## Vitis vinifera Large ribosomal subunit protein uL4 C-terminal domain-containing protein (VIT_08s0040g03200)

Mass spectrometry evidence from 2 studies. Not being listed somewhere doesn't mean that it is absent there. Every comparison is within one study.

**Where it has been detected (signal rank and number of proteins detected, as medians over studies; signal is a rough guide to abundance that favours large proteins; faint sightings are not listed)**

leaf petiole (Vitis vinifera with Grapevine red blotch virus) [no. 28 of 4000 (1 study)]
leaf petiole [no. 33 of 3900 (1 study)]
young leaf (Vitis vinifera with Grapevine red blotch virus) [no. 160 of 2400 (1 study)]
young leaf [no. 180 of 2400 (1 study)]
leaf (Vitis vinifera with Grapevine red blotch virus) [no. 240 of 3000 (1 study)]
leaf [no. 300 of 2900 (1 study)]
berry skin [no. 550 of 1000 (1 study)]
berry skin (Vitis vinifera with Vitis berlandieri with Vitis riparia) [no. 550 of 1000 (1 study)]